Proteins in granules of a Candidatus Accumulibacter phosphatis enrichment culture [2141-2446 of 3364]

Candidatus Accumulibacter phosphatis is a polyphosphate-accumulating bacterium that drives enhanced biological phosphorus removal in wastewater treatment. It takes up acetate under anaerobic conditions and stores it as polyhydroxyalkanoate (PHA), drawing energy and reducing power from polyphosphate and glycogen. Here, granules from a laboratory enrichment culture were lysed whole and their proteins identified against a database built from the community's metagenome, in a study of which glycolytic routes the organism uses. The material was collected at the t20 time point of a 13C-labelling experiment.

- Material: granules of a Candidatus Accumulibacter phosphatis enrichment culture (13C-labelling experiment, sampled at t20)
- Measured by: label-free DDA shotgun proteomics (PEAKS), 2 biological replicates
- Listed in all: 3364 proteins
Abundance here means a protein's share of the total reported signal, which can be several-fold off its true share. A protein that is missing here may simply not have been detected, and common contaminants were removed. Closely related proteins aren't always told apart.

| gene or accession | description | abundance (ppm) |
| --- | --- | --- |
| EANHIALB_05936 | D-alanine aminotransferase | 11 |
| EANHIALB_06378 | Signal recognition particle protein | 11 |
| EANHIALB_01033 | hypothetical protein | 11 |
| EANHIALB_39807 | Thioredoxin reductase | 11 |
| EANHIALB_22143 | putative acetyl-CoA acyltransferase | 11 |
| EANHIALB_04624 | 2 3-bisphosphoglycerate-independent phosphoglycerate mutase | 11 |
| EANHIALB_02050 | Biopolymer transport protein ExbD | 11 |
| EANHIALB_15687 | hypothetical protein | 11 |
| EANHIALB_02009 | 5 10-methylenetetrahydrofolate reductase | 11 |
| EANHIALB_01669 | Outer membrane protein assembly factor BamA | 11 |
| EANHIALB_01086 | 3-oxoacyl-[acyl-carrier-protein] reductase FabG | 11 |
| EANHIALB_62415 | hypothetical protein | 11 |
| EANHIALB_02771 | 2-oxoglutarate dehydrogenase E1 component | 11 |
| EANHIALB_19653 | hypothetical protein | 11 |
| EANHIALB_02961 | Pyrroline-5-carboxylate reductase | 11 |
| EANHIALB_12281 | ATP synthase subunit beta | 10 |
| EANHIALB_02145 | ATP synthase subunit beta | 10 |
| EANHIALB_03117 | Acrylyl-CoA reductase AcuI | 10 |
| EANHIALB_08074 | 2-methoxy-6-polyprenyl-1 4-benzoquinol methylase mitochondrial | 10 |
| EANHIALB_00353 | Outer membrane protein OprM | 10 |
| EANHIALB_03251 | Cell division topological specificity factor | 10 |
| EANHIALB_06540 | Cell division topological specificity factor | 10 |
| EANHIALB_00603 | 1-(5-phosphoribosyl)-5-[(5-phosphoribosylamino)methylideneamino] imidazole-4-carboxamide isomerase | 10 |
| EANHIALB_02074 | Biopolymer transport protein ExbD | 10 |
| EANHIALB_15702 | hypothetical protein | 10 |
| EANHIALB_40511 | Dihydrolipoyllysine-residue succinyltransferase component of 2-oxoglutarate dehydrogenase complex | 10 |
| EANHIALB_17900 | Sulfite reductase [ferredoxin] | 10 |
| EANHIALB_34238 | hypothetical protein | 10 |
| EANHIALB_19882 | Virginiamycin B lyase | 10 |
| EANHIALB_05302 | hypothetical protein | 10 |
| EANHIALB_39014 | hypothetical protein | 10 |
| EANHIALB_27940 | Cytochrome c4 | 10 |
| EANHIALB_24513 | hypothetical protein | 10 |
| EANHIALB_06487 | hypothetical protein | 10 |
| EANHIALB_04915 | 2-succinylbenzoate--CoA ligase | 10 |
| EANHIALB_32777 | Elongation factor Tu | 10 |
| EANHIALB_10634 | hypothetical protein | 10 |
| EANHIALB_00601 | Imidazoleglycerol-phosphate dehydratase | 10 |
| EANHIALB_08284 | hypothetical protein | 10 |
| EANHIALB_16503 | Urease accessory protein UreG | 10 |
| EANHIALB_03793 | hypothetical protein | 10 |
| EANHIALB_05931 | Peptidoglycan D D-transpeptidase MrdA | 10 |
| EANHIALB_05990 | Peptidoglycan D D-transpeptidase MrdA | 10 |
| EANHIALB_43721 | hypothetical protein | 10 |
| EANHIALB_22256 | Potassium-transporting ATPase ATP-binding subunit | 10 |
| EANHIALB_23937 | hypothetical protein | 9.9 |
| EANHIALB_07779 | ADP-ribose pyrophosphatase | 9.9 |
| EANHIALB_04711 | Methanol dehydrogenase activator | 9.9 |
| EANHIALB_18965 | Cyclohex-1-ene-1-carbonyl-CoA dehydrogenase | 9.9 |
| EANHIALB_06962 | Acyl-CoA dehydrogenase | 9.9 |
| EANHIALB_06717 | hypothetical protein | 9.8 |
| EANHIALB_84851 | Acetyl-coenzyme A synthetase | 9.8 |
| EANHIALB_15781 | Pyruvate-flavodoxin oxidoreductase | 9.8 |
| EANHIALB_04012 | hypothetical protein | 9.8 |
| EANHIALB_12018 | Methionyl-tRNA formyltransferase | 9.8 |
| EANHIALB_08329 | HTH-type transcriptional regulator IscR | 9.8 |
| EANHIALB_88280 | 50S ribosomal protein L17 | 9.8 |
| EANHIALB_08154 | Type I secretion system membrane fusion protein PrsE | 9.7 |
| EANHIALB_12398 | Adenylate kinase | 9.7 |
| EANHIALB_21917 | Vitamin B12 import ATP-binding protein BtuD | 9.7 |
| EANHIALB_16861 | hypothetical protein | 9.6 |
| EANHIALB_56085 | Stress response protein SCP2 | 9.6 |
| EANHIALB_117583 | High-potential iron-sulfur protein isozyme 2 | 9.6 |
| EANHIALB_02655 | Uroporphyrinogen-III synthase | 9.5 |
| EANHIALB_04956 | 2-iminobutanoate/2-iminopropanoate deaminase | 9.5 |
| EANHIALB_33658 | (2S)-methylsuccinyl-CoA dehydrogenase | 9.5 |
| EANHIALB_09287 | hypothetical protein | 9.5 |
| EANHIALB_02546 | Proton/sodium-glutamate symport protein | 9.5 |
| EANHIALB_15244 | hypothetical protein | 9.5 |
| EANHIALB_01450 | Glutamine--tRNA ligase | 9.4 |
| EANHIALB_13706 | Protein phosphatase CheZ | 9.4 |
| EANHIALB_26528 | ATP-dependent zinc metalloprotease FtsH | 9.4 |
| EANHIALB_33622 | Alkyl hydroperoxide reductase C | 9.4 |
| EANHIALB_01067 | Putative mycofactocin radical SAM maturase MftC | 9.4 |
| EANHIALB_06212 | Nitrous-oxide reductase | 9.4 |
| EANHIALB_04894 | Lactoylglutathione lyase | 9.3 |
| EANHIALB_01211 | hypothetical protein | 9.3 |
| EANHIALB_09354 | Chaperone protein HscA | 9.3 |
| EANHIALB_05272 | putative metal-dependent hydrolase YcfH | 9.2 |
| EANHIALB_12477 | 2-isopropylmalate synthase | 9.2 |
| EANHIALB_17619 | Peptidoglycan-associated lipoprotein | 9.2 |
| EANHIALB_04339 | Acetyl-coenzyme A synthetase | 9.2 |
| EANHIALB_00821 | hypothetical protein | 9.2 |
| EANHIALB_06719 | hypothetical protein | 9.2 |
| EANHIALB_16889 | putative protein YbiB | 9.2 |
| EANHIALB_07492 | hypothetical protein | 9.2 |
| EANHIALB_02673 | Aspartate aminotransferase | 9.2 |
| EANHIALB_04348 | Methionine aminotransferase | 9.2 |
| EANHIALB_04442 | 30S ribosomal protein S1 | 9.1 |
| EANHIALB_24799 | NADH dehydrogenase | 9.1 |
| EANHIALB_28288 | Flagellar brake protein YcgR | 9.1 |
| EANHIALB_08839 | hypothetical protein | 9.1 |
| EANHIALB_07863 | Thiol:disulfide interchange protein DsbA | 9.1 |
| EANHIALB_02013 | RNase adapter protein RapZ | 9.1 |
| EANHIALB_25789 | Ethylmalonyl-CoA mutase | 9 |
| EANHIALB_06381 | hypothetical protein | 9 |
| EANHIALB_15509 | Phosphoribosylglycinamide formyltransferase | 9 |
| EANHIALB_15681 | hypothetical protein | 9 |
| EANHIALB_14773 | UDP-glucose 4-epimerase | 8.9 |
| EANHIALB_08819 | Nucleoside diphosphate kinase | 8.9 |
| EANHIALB_10322 | Protein DrgA | 8.9 |
| EANHIALB_07227 | hypothetical protein | 8.9 |
| EANHIALB_27346 | hypothetical protein | 8.9 |
| EANHIALB_18091 | Nitrilase | 8.9 |
| EANHIALB_49682 | Nitrilotriacetate monooxygenase component A | 8.9 |
| EANHIALB_70053 | Aconitate hydratase B | 8.8 |
| EANHIALB_00987 | Phosphoserine aminotransferase | 8.8 |
| EANHIALB_10220 | Ferredoxin--NADP reductase | 8.8 |
| EANHIALB_46181 | hypothetical protein | 8.8 |
| EANHIALB_04847 | hypothetical protein | 8.8 |
| EANHIALB_11319 | Peptidyl-prolyl cis-trans isomerase D | 8.7 |
| EANHIALB_02931 | Glutamine transport ATP-binding protein GlnQ | 8.7 |
| EANHIALB_22790 | hypothetical protein | 8.7 |
| EANHIALB_04405 | Chaperone protein HtpG | 8.7 |
| EANHIALB_10366 | hypothetical protein | 8.7 |
| EANHIALB_02813 | Chorismate synthase | 8.7 |
| EANHIALB_02821 | Aspartate-semialdehyde dehydrogenase | 8.6 |
| EANHIALB_02880 | hypothetical protein | 8.6 |
| EANHIALB_17381 | ATP-dependent RNA helicase DeaD | 8.6 |
| EANHIALB_02653 | hypothetical protein | 8.6 |
| EANHIALB_03596 | ATP synthase subunit delta | 8.6 |
| EANHIALB_60935 | dCTP deaminase | 8.5 |
| EANHIALB_60937 | dCTP deaminase | 8.5 |
| EANHIALB_22572 | hypothetical protein | 8.5 |
| EANHIALB_06908 | Toluene efflux pump periplasmic linker protein TtgG | 8.5 |
| EANHIALB_07038 | Glutamate--cysteine ligase | 8.4 |
| EANHIALB_02129 | hypothetical protein | 8.4 |
| EANHIALB_00994 | High-affinity branched-chain amino acid transport ATP-binding protein LivF | 8.4 |
| EANHIALB_23787 | AB hydrolase superfamily protein YdjP | 8.4 |
| EANHIALB_05745 | Glucose-1-phosphate adenylyltransferase | 8.4 |
| EANHIALB_01377 | Cell division protein ZapD | 8.4 |
| EANHIALB_07695 | Fumarate reductase iron-sulfur subunit | 8.3 |
| EANHIALB_06747 | Inosine-5'-monophosphate dehydrogenase | 8.3 |
| EANHIALB_11518 | hypothetical protein | 8.3 |
| EANHIALB_10981 | hypothetical protein | 8.3 |
| EANHIALB_15625 | Stress response protein SCP2 | 8.2 |
| EANHIALB_04519 | Decarbamoylnovobiocin carbamoyltransferase | 8.2 |
| EANHIALB_03998 | 3-dehydroquinate dehydratase | 8.2 |
| EANHIALB_18354 | 50S ribosomal protein L3 | 8.2 |
| EANHIALB_16364 | tRNA-specific 2-thiouridylase MnmA | 8.1 |
| EANHIALB_00272 | DNA topoisomerase 3 | 8.1 |
| EANHIALB_19811 | Branched-chain-amino-acid aminotransferase | 8.1 |
| EANHIALB_07054 | hypothetical protein | 8.1 |
| EANHIALB_19614 | hypothetical protein | 8 |
| EANHIALB_10026 | hypothetical protein | 8 |
| EANHIALB_00105 | hypothetical protein | 8 |
| EANHIALB_05151 | hypothetical protein | 8 |
| EANHIALB_09861 | hypothetical protein | 8 |
| EANHIALB_01014 | hypothetical protein | 8 |
| EANHIALB_02809 | hypothetical protein | 8 |
| EANHIALB_08309 | hypothetical protein | 8 |
| EANHIALB_10375 | Histidinol-phosphate aminotransferase | 8 |
| EANHIALB_24701 | Glycogen operon protein GlgX | 7.9 |
| EANHIALB_62883 | 60 kDa chaperonin | 7.9 |
| EANHIALB_05312 | Arginine transport ATP-binding protein ArtM | 7.9 |
| EANHIALB_04981 | putative enoyl-CoA hydratase echA8 | 7.9 |
| EANHIALB_23049 | Large-conductance mechanosensitive channel | 7.9 |
| EANHIALB_15391 | hypothetical protein | 7.9 |
| EANHIALB_08250 | Transcription termination factor Rho | 7.8 |
| EANHIALB_08281 | hypothetical protein | 7.8 |
| EANHIALB_10386 | Dihydroanticapsin 7-dehydrogenase | 7.8 |
| EANHIALB_08277 | Ubiquinone/menaquinone biosynthesis C-methyltransferase UbiE | 7.8 |
| EANHIALB_32498 | hypothetical protein | 7.8 |
| EANHIALB_39015 | sn-glycerol-3-phosphate-binding periplasmic protein UgpB | 7.8 |
| EANHIALB_02122 | hypothetical protein | 7.8 |
| EANHIALB_10012 | Putative cytochrome P450 YjiB | 7.7 |
| EANHIALB_00676 | hypothetical protein | 7.7 |
| EANHIALB_12189 | Glutamine--fructose-6-phosphate aminotransferase [isomerizing] | 7.7 |
| EANHIALB_04709 | Carbonic anhydrase | 7.7 |
| EANHIALB_06331 | Colicin I receptor | 7.7 |
| EANHIALB_15132 | dTDP-glucose 4 6-dehydratase | 7.7 |
| EANHIALB_70335 | hypothetical protein | 7.7 |
| EANHIALB_03365 | Chemotaxis protein CheA | 7.7 |
| EANHIALB_28930 | hypothetical protein | 7.7 |
| EANHIALB_12549 | Cyclomaltodextrinase | 7.6 |
| EANHIALB_49683 | FMN reductase (NADPH) | 7.6 |
| EANHIALB_06497 | hypothetical protein | 7.6 |
| EANHIALB_11078 | hypothetical protein | 7.5 |
| EANHIALB_75625 | Malate dehydrogenase | 7.5 |
| EANHIALB_12554 | N-acetyl-gamma-glutamyl-phosphate reductase | 7.5 |
| EANHIALB_36734 | Long-chain-fatty-acid--CoA ligase | 7.5 |
| EANHIALB_05121 | 5-methylthioadenosine/S-adenosylhomocysteine deaminase | 7.5 |
| EANHIALB_22205 | hypothetical protein | 7.4 |
| EANHIALB_12180 | DNA gyrase subunit A | 7.4 |
| EANHIALB_04385 | putative protein YciO | 7.4 |
| EANHIALB_23189 | GDP-mannose 4 6-dehydratase | 7.3 |
| EANHIALB_60002 | GDP-mannose 4 6-dehydratase | 7.3 |
| EANHIALB_14919 | DNA gyrase subunit B | 7.3 |
| EANHIALB_36891 | DNA gyrase subunit B | 7.3 |
| EANHIALB_15105 | hypothetical protein | 7.2 |
| EANHIALB_14579 | Aminomethyltransferase | 7.2 |
| EANHIALB_22709 | hypothetical protein | 7.2 |
| EANHIALB_04745 | NADPH-dependent 7-cyano-7-deazaguanine reductase | 7.2 |
| EANHIALB_06329 | hypothetical protein | 7.2 |
| EANHIALB_22135 | Anthranilate synthase component 2 | 7.2 |
| EANHIALB_04463 | Bifunctional enzyme CysN/CysC | 7.2 |
| EANHIALB_42689 | hypothetical protein | 7.2 |
| EANHIALB_08847 | hypothetical protein | 7.2 |
| EANHIALB_01132 | Molybdopterin adenylyltransferase | 7.2 |
| EANHIALB_08080 | Tyrocidine synthase 3 | 7.2 |
| EANHIALB_09307 | Type 3 secretion system secretin | 7.1 |
| EANHIALB_23469 | hypothetical protein | 7.1 |
| EANHIALB_04853 | Aconitate hydratase B | 7.1 |
| EANHIALB_07487 | hypothetical protein | 7.1 |
| EANHIALB_03351 | Putative acetolactate synthase large subunit IlvX | 7.1 |
| EANHIALB_34012 | Anthranilate synthase component 2 | 7.1 |
| EANHIALB_00128 | Acyl-CoA dehydrogenase | 7 |
| EANHIALB_10547 | hypothetical protein | 7 |
| EANHIALB_07452 | 3-isopropylmalate dehydratase large subunit | 7 |
| EANHIALB_09715 | sn-glycerol-3-phosphate-binding periplasmic protein UgpB | 7 |
| EANHIALB_16952 | Arylsulfatase | 6.9 |
| EANHIALB_00003 | NADH-dependent phenylglyoxylate dehydrogenase subunit epsilon | 6.9 |
| EANHIALB_08532 | GDP-mannose 4 6-dehydratase | 6.9 |
| EANHIALB_07455 | 3-isopropylmalate dehydrogenase | 6.9 |
| EANHIALB_16629 | hypothetical protein | 6.9 |
| EANHIALB_19931 | putative cyclic di-GMP phosphodiesterase | 6.9 |
| EANHIALB_07648 | Thiosulfate sulfurtransferase GlpE | 6.9 |
| EANHIALB_06660 | Heat-inducible transcription repressor HrcA | 6.9 |
| EANHIALB_07219 | Heat-inducible transcription repressor HrcA | 6.9 |
| EANHIALB_09337 | hypothetical protein | 6.9 |
| EANHIALB_03341 | Phospho-2-dehydro-3-deoxyheptonate aldolase Tyr-sensitive | 6.9 |
| EANHIALB_28734 | 30S ribosomal protein S7 | 6.9 |
| EANHIALB_66868 | Acetyl-coenzyme A synthetase | 6.9 |
| EANHIALB_26108 | hypothetical protein | 6.9 |
| EANHIALB_10541 | 3-oxoacyl-[acyl-carrier-protein] synthase 3 | 6.9 |
| EANHIALB_24001 | Aliphatic amidase expression-regulating protein | 6.8 |
| EANHIALB_10650 | L-2-hydroxyglutarate dehydrogenase | 6.8 |
| EANHIALB_04087 | Copper-sensing transcriptional repressor CsoR | 6.8 |
| EANHIALB_10464 | hypothetical protein | 6.8 |
| EANHIALB_09504 | hypothetical protein | 6.8 |
| EANHIALB_10542 | Phosphate acyltransferase | 6.7 |
| EANHIALB_01686 | Trigger factor | 6.7 |
| EANHIALB_34608 | hypothetical protein | 6.7 |
| EANHIALB_32428 | hypothetical protein | 6.6 |
| EANHIALB_14319 | hypothetical protein | 6.6 |
| EANHIALB_12055 | hypothetical protein | 6.6 |
| EANHIALB_01247 | putative cation-transporting ATPase F | 6.6 |
| EANHIALB_17848 | Enolase | 6.6 |
| EANHIALB_09656 | hypothetical protein | 6.6 |
| EANHIALB_49284 | hypothetical protein | 6.5 |
| EANHIALB_08117 | Hypoxic response protein 1 | 6.5 |
| EANHIALB_18361 | 50S ribosomal protein L16 | 6.5 |
| EANHIALB_02901 | Serine protease Do-like HtrB | 6.5 |
| EANHIALB_10015 | Multidrug efflux pump subunit AcrB | 6.4 |
| EANHIALB_04922 | hypothetical protein | 6.4 |
| EANHIALB_02168 | 2-haloacrylate reductase | 6.4 |
| EANHIALB_00125 | hypothetical protein | 6.4 |
| EANHIALB_01902 | hypothetical protein | 6.4 |
| EANHIALB_00453 | 4-hydroxy-3-methylbut-2-en-1-yl diphosphate synthase (flavodoxin) | 6.4 |
| EANHIALB_46269 | hypothetical protein | 6.4 |
| EANHIALB_21811 | Enoyl-CoA-hydratase | 6.4 |
| EANHIALB_36389 | Maltodextrin phosphorylase | 6.4 |
| EANHIALB_03687 | hypothetical protein | 6.4 |
| EANHIALB_08324 | Co-chaperone protein HscB | 6.3 |
| EANHIALB_22210 | hypothetical protein | 6.3 |
| EANHIALB_03171 | hypothetical protein | 6.3 |
| EANHIALB_20199 | Acetate kinase | 6.3 |
| EANHIALB_03575 | Beta sliding clamp | 6.3 |
| EANHIALB_12642 | hypothetical protein | 6.3 |
| EANHIALB_10326 | hypothetical protein | 6.2 |
| EANHIALB_10450 | Bifunctional purine biosynthesis protein PurH | 6.2 |
| EANHIALB_11111 | putative ABC transporter phosphite binding protein PhnD1 | 6.2 |
| EANHIALB_00341 | Peptidyl-lysine N-acetyltransferase PatZ | 6.2 |
| EANHIALB_35233 | Cytochrome c oxidase subunit 1 | 6.2 |
| EANHIALB_06816 | Cysteine synthase B | 6.2 |
| EANHIALB_02095 | hypothetical protein | 6.2 |
| EANHIALB_10131 | Phosphate-binding protein PstS | 6.2 |
| EANHIALB_30926 | ATP synthase subunit beta | 6.1 |
| EANHIALB_05286 | 2-succinyl-6-hydroxy-2 4-cyclohexadiene-1-carboxylate synthase | 6.1 |
| EANHIALB_02669 | hypothetical protein | 6.1 |
| EANHIALB_42250 | Ferredoxin--NADP reductase | 6.1 |
| EANHIALB_50099 | hypothetical protein | 6.1 |
| EANHIALB_09350 | hypothetical protein | 6.1 |
| EANHIALB_06740 | putative HTH-type transcriptional regulator YurK | 6.1 |
| EANHIALB_27489 | hypothetical protein | 6 |
| EANHIALB_22912 | hypothetical protein | 6 |
| EANHIALB_22142 | Acyl-coenzyme A dehydrogenase | 6 |
| EANHIALB_101799 | hypothetical protein | 6 |
| EANHIALB_09756 | hypothetical protein | 6 |
| EANHIALB_22465 | hypothetical protein | 6 |
| EANHIALB_03381 | Proline--tRNA ligase | 5.9 |
| EANHIALB_08299 | putative ABC transporter ATP-binding protein YknY | 5.9 |
| EANHIALB_11729 | RNA polymerase sigma factor RpoD | 5.9 |
| EANHIALB_00106 | Aspartyl/glutamyl-tRNA(Asn/Gln) amidotransferase subunit B | 5.9 |
| EANHIALB_21546 | Glutathione amide reductase | 5.9 |
| EANHIALB_00831 | hypothetical protein | 5.9 |
| EANHIALB_00830 | hypothetical protein | 5.9 |
| EANHIALB_15679 | Short-chain-enoyl-CoA hydratase | 5.9 |
| EANHIALB_00050 | Phenylacetate-coenzyme A ligase | 5.9 |
| EANHIALB_02944 | hypothetical protein | 5.9 |
| EANHIALB_06827 | hypothetical protein | 5.9 |
| EANHIALB_40847 | Flagellar secretion chaperone FliS | 5.9 |
| EANHIALB_11023 | S-methyl-5'-thioinosine phosphorylase | 5.9 |
| EANHIALB_03532 | PPi-type phosphoenolpyruvate carboxykinase | 5.8 |
| EANHIALB_24820 | hypothetical protein | 5.8 |
| EANHIALB_62490 | Thiol:disulfide interchange protein DsbA | 5.8 |
| EANHIALB_06563 | hypothetical protein | 5.8 |
| EANHIALB_14312 | ATP-dependent dethiobiotin synthetase BioD 1 | 5.8 |
| EANHIALB_08301 | hypothetical protein | 5.8 |
| EANHIALB_05596 | Diaminopimelate epimerase | 5.8 |
| EANHIALB_21002 | hypothetical protein | 5.8 |
| EANHIALB_46260 | hypothetical protein | 5.7 |
| EANHIALB_28088 | Phosphoenolpyruvate carboxykinase (ATP) | 5.7 |
| EANHIALB_06226 | 3-methylmercaptopropionyl-CoA dehydrogenase | 5.7 |
| EANHIALB_07234 | Nicotinate-nucleotide pyrophosphorylase [carboxylating] | 5.7 |
| EANHIALB_06511 | hypothetical protein | 5.7 |